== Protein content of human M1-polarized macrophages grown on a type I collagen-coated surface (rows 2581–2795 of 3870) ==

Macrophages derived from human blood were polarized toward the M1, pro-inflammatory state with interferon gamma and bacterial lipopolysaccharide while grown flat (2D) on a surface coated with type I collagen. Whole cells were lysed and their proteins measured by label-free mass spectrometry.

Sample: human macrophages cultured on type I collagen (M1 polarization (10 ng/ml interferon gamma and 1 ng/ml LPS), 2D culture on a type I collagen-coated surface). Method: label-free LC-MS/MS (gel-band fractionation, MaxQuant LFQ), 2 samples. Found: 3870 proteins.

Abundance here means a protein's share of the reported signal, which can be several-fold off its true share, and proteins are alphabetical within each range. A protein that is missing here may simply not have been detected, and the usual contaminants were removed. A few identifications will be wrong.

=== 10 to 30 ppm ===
Gene	Accession	Protein name
A1BG	P04217	Alpha-1B-glycoprotein
ABCC3	O15438	ATP-binding cassette sub-family C member 3
ABCD4	O14678	Lysosomal cobalamin transporter ABCD4
ABHD6	Q9BV23	Monoacylglycerol lipase ABHD6
ABRAXAS2	Q15018	BRISC complex subunit Abraxas 2
ACOT7	O00154	Cytosolic acyl coenzyme A thioester hydrolase
ACSL5	Q9ULC5	Long-chain-fatty-acid--CoA ligase 5
ACY1	Q03154	Aminoacylase-1
ADAM28	Q9UKQ2	Disintegrin and metalloproteinase domain-containing protein 28
ADISSP	Q9GZN8	Adipose-secreted signaling protein
AGAP3	Q96P47	Arf-GAP with GTPase, ANK repeat and PH domain-containing protein 3
ANKHD1	Q8IWZ3	Ankyrin repeat and KH domain-containing protein 1
ARHGAP10	A1A4S6	Rho GTPase-activating protein 10
ARHGAP26	Q9UNA1	Rho GTPase-activating protein 26
ARL15	Q9NXU5	ADP-ribosylation factor-like protein 15
ARSA	P15289	Arylsulfatase A
ASRGL1	Q7L266	Isoaspartyl peptidase/L-asparaginase
ATP13A3	Q9H7F0	Polyamine-transporting ATPase 13A3
ATP6V0A2	Q9Y487	V-type proton ATPase 116 kDa subunit a 2
ATP9B	O43861	Probable phospholipid-transporting ATPase IIB
B4DS66	B4DS66	MICOS complex subunit MIC60
B4GALT1	P15291	Beta-1,4-galactosyltransferase 1
BABAM1	Q9NWV8	BRISC and BRCA1-A complex member 1
BIN1	B7Z6Y2	Myc box-dependent-interacting protein 1
BORCS5	Q969J3	BLOC-1-related complex subunit 5
BPNT2	Q9NX62	Golgi-resident adenosine 3',5'-bisphosphate 3'-phosphatase
CARS2	Q9HA77	Probable cysteine--tRNA ligase, mitochondrial
CCDC88B	A6NC98	Coiled-coil domain-containing protein 88B
CD209	Q9NNX6	CD209 antigen
CD276	Q5ZPR3	CD276 antigen
CHERP	Q8IWX8	Calcium homeostasis endoplasmic reticulum protein
CHM	P24386	Rab proteins geranylgeranyltransferase component A 1
CHUK	O15111	Inhibitor of nuclear factor kappa-B kinase subunit alpha
CLPTM1L	Q96KA5	Lipid scramblase CLPTM1L
CLUH	O75153	Clustered mitochondria protein homolog
COL1A2	P08123	Collagen alpha-2(I) chain
COMMD5	Q9GZQ3	COMM domain-containing protein 5
COMMD8	Q9NX08	COMM domain-containing protein 8
COQ9	O75208	Ubiquinone biosynthesis protein COQ9, mitochondrial
CTBP2	P56545	C-terminal-binding protein 2
CTNNA1	P35221	Catenin alpha-1
CTPS1	P17812	CTP synthase 1
CUL5	Q93034	Cullin-5
DAGLB	Q8NCG7	Diacylglycerol lipase-beta
DDX21	Q9NR30	Nucleolar RNA helicase 2
DHX30	Q7L2E3	ATP-dependent RNA helicase DHX30
DIS3	Q9Y2L1	Exosome complex exonuclease RRP44
DLGAP4	Q9Y2H0	Disks large-associated protein 4
EEFSEC	P57772	Selenocysteine-specific elongation factor
EIF4E2	O60573	Eukaryotic translation initiation factor 4E type 2
EIF4G3	O43432	Eukaryotic translation initiation factor 4 gamma 3
ERBIN	Q96RT1	Erbin
EXOSC4	Q9NPD3	Exosome complex component RRP41
F12	P00748	Coagulation factor XII
FAM114A2	Q9NRY5	Protein FAM114A2
FAU	P62861	Ubiquitin-like FUBI-ribosomal protein eS30 fusion protein
FDXR	P22570	NADPH:adrenodoxin oxidoreductase, mitochondrial
FIP1L1	Q6UN15	Pre-mRNA 3'-end-processing factor FIP1
FKBP8	Q14318	Peptidyl-prolyl cis-trans isomerase FKBP8
FXR2	P51116	RNA-binding protein FXR2
GFUS	Q13630	GDP-L-fucose synthase
GGA2	Q9UJY4	ADP-ribosylation factor-binding protein GGA2
GGH	Q92820	Gamma-glutamyl hydrolase
GLRX5	Q86SX6	Glutaredoxin-related protein 5, mitochondrial
GPRIN3	Q6ZVF9	G protein-regulated inducer of neurite outgrowth 3
GRAMD1A	Q96CP6	Protein Aster-A
GSDMD	P57764	Gasdermin-D
GSK3B	P49841	Glycogen synthase kinase-3 beta
GTF2B	Q00403	Transcription initiation factor IIB
GTPBP1	O00178	GTP-binding protein 1
HEATR5B	Q9P2D3	HEAT repeat-containing protein 5B
HERC4	Q5GLZ8	Probable E3 ubiquitin-protein ligase HERC4
HNRNPLL	Q8WVV9	Heterogeneous nuclear ribonucleoprotein L-like
HSPBP1	Q9NZL4	Hsp70-binding protein 1
IBA57	Q5T440	Iron-sulfur cluster assembly factor IBA57, mitochondrial
IDI1	Q13907	Isopentenyl-diphosphate Delta-isomerase 1
IKBKG	Q9Y6K9	NF-kappa-B essential modulator
IRF8	Q02556	Interferon regulatory factor 8
IRGQ	Q8WZA9	Immunity-related GTPase family Q protein
ISOC1	Q96CN7	Isochorismatase domain-containing protein 1
ISOC2	Q96AB3	Isochorismatase domain-containing protein 2
ITPRID2	P28290	Protein ITPRID2
KDSR	Q06136	3-ketodihydrosphingosine reductase
KGD4	P82909	Alpha-ketoglutarate dehydrogenase component 4
LGALS8	O00214	Galectin-8
LILRB3	U5XJY8	LILRB3
LMAN2L	Q9H0V9	VIP36-like protein
LMF2	Q9BU23	Lipase maturation factor 2
LRCH1	Q9Y2L9	Leucine-rich repeat and calponin homology domain-containing protein 1
LRRC40	Q9H9A6	Leucine-rich repeat-containing protein 40
LYST	Q99698	Lysosomal-trafficking regulator
MAN2C1	Q9NTJ4	Alpha-mannosidase 2C1
MECP2	P51608	Methyl-CpG-binding protein 2
METAP2	P50579	Methionine aminopeptidase 2
MFN2	O95140	Mitofusin-2
MGST2	Q99735	Microsomal glutathione S-transferase 2
MILR1	Q7Z6M3	Allergin-1
MMS19	Q96T76	MMS19 nucleotide excision repair protein homolog
MORC3	Q14149	MORC family CW-type zinc finger protein 3
MOSPD2	Q8NHP6	Motile sperm domain-containing protein 2
MROH1	Q8NDA8	Maestro heat-like repeat-containing protein family member 1
MRPL15	Q9P015	Large ribosomal subunit protein uL15m
MRPL21	Q7Z2W9	Large ribosomal subunit protein bL21m
MRPL22	Q9NWU5	Large ribosomal subunit protein uL22m
MRPL23	Q16540	Large ribosomal subunit protein uL23m
MRPS11	P82912	Small ribosomal subunit protein uS11m
MRPS22	P82650	Small ribosomal subunit protein mS22
MTCH1	Q9NZJ7	Mitochondrial carrier homolog 1
N4BP1	O75113	NEDD4-binding protein 1
NAAA	Q02083	N-acylethanolamine-hydrolyzing acid amidase
NADK2	Q4G0N4	NAD kinase 2, mitochondrial
NAT10	Q9H0A0	RNA cytidine acetyltransferase
NCK1	P16333	SH2/SH3 adapter protein NCK1
NECTIN2	Q92692	Nectin-2
NELFB	Q8WX92	Negative elongation factor B
NFS1	Q9Y697	Cysteine desulfurase
NFU1	Q9UMS0	NFU1 iron-sulfur cluster scaffold homolog, mitochondrial
NIPBL	Q6KC79	Nipped-B-like protein
NPEPL1	Q8NDH3	Probable aminopeptidase NPEPL1
NUDT1	P36639	Oxidized purine nucleoside triphosphate hydrolase
NUP107	P57740	Nuclear pore complex protein Nup107
NUP85	Q9BW27	Nuclear pore complex protein Nup85
OASL	Q15646	2'-5'-oligoadenylate synthase-like protein
OSGEP	Q9NPF4	tRNA N6-adenosine threonylcarbamoyltransferase
OTULINL	Q9NUU6	Inactive ubiquitin thioesterase OTULINL
OXCT1	P55809	Succinyl-CoA:3-ketoacid coenzyme A transferase 1, mitochondrial
PAFAH1B3	Q15102	Platelet-activating factor acetylhydrolase IB subunit alpha1
PALM2AKAP2	Q9Y2D5	PALM2-AKAP2 fusion protein
PBRM1	Q86U86	Protein polybromo-1
PDXDC1	Q6P996	Pyridoxal-dependent decarboxylase domain-containing protein 1
PEF1	Q9UBV8	Peflin
PGM3	O95394	Phosphoacetylglucosamine mutase
PLA2G15	Q8NCC3	Lysosomal phospholipase A and acyltransferase
PLCL2	Q9UPR0	Inactive phospholipase C-like protein 2
PLXNA1	Q9UIW2	Plexin-A1
PLXND1	Q9Y4D7	Plexin-D1
POLR2G	P62487	DNA-directed RNA polymerase II subunit RPB7
POSTN	Q15063	Periostin
PPFIBP2	Q8ND30	Liprin-beta-2
PPP3R1	P63098	Calcineurin subunit B type 1
PRKAG1	P54619	5'-AMP-activated protein kinase subunit gamma-1
PRKRA	O75569	Interferon-inducible double-stranded RNA-dependent protein kinase activator A
PRPS1	P60891	Ribose-phosphate pyrophosphokinase 1
PRRC2A	P48634	Protein PRRC2A
PSME4	Q14997	Proteasome activator complex subunit 4
PSPH	P78330	Phosphoserine phosphatase
PSTPIP1	O43586	Proline-serine-threonine phosphatase-interacting protein 1
RABGGTB	P53611	Geranylgeranyl transferase type-2 subunit beta
RAD21	O60216	Double-strand-break repair protein rad21 homolog
RAE1	P78406	mRNA export factor RAE1
RCSD1	Q6JBY9	CapZ-interacting protein
RFT1	Q96AA3	Man(5)GlcNAc(2)-PP-dolichol translocation protein RFT1
RILPL2	Q969X0	RILP-like protein 2
RIN3	Q8TB24	Ras and Rab interactor 3
RNF40	O75150	E3 ubiquitin-protein ligase BRE1B
SAFB2	Q14151	Scaffold attachment factor B2
SARS2	Q9NP81	Serine--tRNA ligase, mitochondrial
SCAF4	O95104	SR-related and CTD-associated factor 4
SEPTIN10	Q9P0V9	Septin-10
SIRT2	Q8IXJ6	NAD-dependent protein deacetylase sirtuin-2
SLC25A22	Q9H936	Mitochondrial glutamate carrier 1
SLC33A1	O00400	Acetyl-coenzyme A transporter 1
SLC38A10	Q9HBR0	Solute carrier family 38 member 10
SLC43A3	Q8NBI5	Equilibrative nucleobase transporter 1
SLC4A7	Q9Y6M7	Sodium bicarbonate cotransporter 3
SLC67A1	Q96BI1	Solute carrier family 67 member A1
SMAP	O00193	Small acidic protein
SMARCB1	Q12824	SWI/SNF-related matrix-associated actin-dependent regulator of chromatin subfamily B member 1
SNRPB2	P08579	U2 small nuclear ribonucleoprotein B''
SNX4	O95219	Sorting nexin-4
SPRYD7	Q5W111	SPRY domain-containing protein 7
SPTLC2	O15270	Serine palmitoyltransferase 2
SSU72	Q9NP77	RNA polymerase II subunit A C-terminal domain phosphatase SSU72
STAM	Q92783	Signal transducing adapter molecule 1
STK26	Q9P289	Serine/threonine-protein kinase 26
SUMF1	Q8NBK3	Formylglycine-generating enzyme
TBC1D2B	Q9UPU7	TBC1 domain family member 2B
TBCK	Q8TEA7	TBC domain-containing protein kinase-like protein
TEX264	Q9Y6I9	Testis-expressed protein 264
THOC2	Q8NI27	THO complex subunit 2
THUMPD1	Q9NXG2	THUMP domain-containing protein 1
TM6SF1	Q9BZW5	Transmembrane 6 superfamily member 1
TM9SF1	O15321	Transmembrane 9 superfamily member 1
TMEM259	Q4ZIN3	Membralin
TMF1	P82094	TATA element modulatory factor
TMUB1	Q9BVT8	Transmembrane and ubiquitin-like domain-containing protein 1
TMX2	Q9Y320	Thioredoxin-related transmembrane protein 2
TNPO3	Q9Y5L0	Transportin-3
TP53BP1	Q12888	TP53-binding protein 1
TP53I3	Q53FA7	Quinone oxidoreductase PIG3
TPCN1	Q9ULQ1	Two pore channel protein 1
TRADD	Q15628	Tumor necrosis factor receptor type 1-associated DEATH domain protein
TRAM1	Q15629	Translocating chain-associated membrane protein 1
TRIP10	Q15642	Cdc42-interacting protein 4
UBA3	F8W8D4	NEDD8-activating enzyme E1 catalytic subunit
UBE2E2/UBE2E3	Q96LR5	Ubiquitin-conjugating enzyme E2 E2
UBXN6	Q9BZV1	UBX domain-containing protein 6
UGDH	O60701	UDP-glucose 6-dehydrogenase
UQCC1	Q9NVA1	Ubiquinol-cytochrome c reductase complex assembly factor 1
USP25	Q9UHP3	Ubiquitin carboxyl-terminal hydrolase 25
VBP1	P61758	Prefoldin subunit 3
VMA22	Q96NT0	Vacuolar ATPase assembly protein VMA22
VPS33A	Q96AX1	Vacuolar protein sorting-associated protein 33A
VPS45	Q9NRW7	Vacuolar protein sorting-associated protein 45
VPS50	Q96JG6	Syndetin
WASH3P/WASH2P	C4AMC7	Putative WAS protein family homolog 3
WDR5	P61964	WD repeat-containing protein 5
XRCC4	Q13426	DNA repair protein XRCC4
YIF1B	Q5BJH7	Protein YIF1B
YLPM1	P49750	YLP motif-containing protein 1
YPEL5	P62699	Protein yippee-like 5
ZEB2	O60315	Zinc finger E-box-binding homeobox 2
ZNF207	O43670	BUB3-interacting and GLEBS motif-containing protein ZNF207
ZNF638	Q14966	Zinc finger protein 638
ZNRF2	Q8NHG8	E3 ubiquitin-protein ligase ZNRF2